topB, DNA topoisomerase 3, Bacillus subtilis

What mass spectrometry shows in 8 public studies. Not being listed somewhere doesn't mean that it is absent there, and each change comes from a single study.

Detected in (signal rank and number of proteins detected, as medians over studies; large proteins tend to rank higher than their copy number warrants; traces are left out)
  pellicle biofilm | #500 of 2500 (1 study)
  cultured cells | #600 of 1700 (5 studies, 580 to 720)
  spores | #730 of 1300 (1 study)

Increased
  crude membrane fraction of Bacillus subtilis 168 carrying pRAG3::isaA grown in LB medium; subtilin-induced IsaA production (2 h) vs non-induced: quantified only in IsaA induced (n=3)

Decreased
  Bacillus subtilis 168 cells grown in LB; transition phase vs late exponential phase, ymcA deletion: 1.8-fold (n=4)
  Bacillus subtilis 168 cells grown in LB; transition phase vs late exponential phase, (p)ppGpp0 mutant: 1.6-fold (n=4)
  pellicle biofilm of Bacillus subtilis NCIB 3610; 20 h vs 8 h of biofilm growth: 3.2-fold (n=3)
  pellicle biofilm of Bacillus subtilis NCIB 3610; 32 h vs 8 h of biofilm growth: 2-fold (n=3)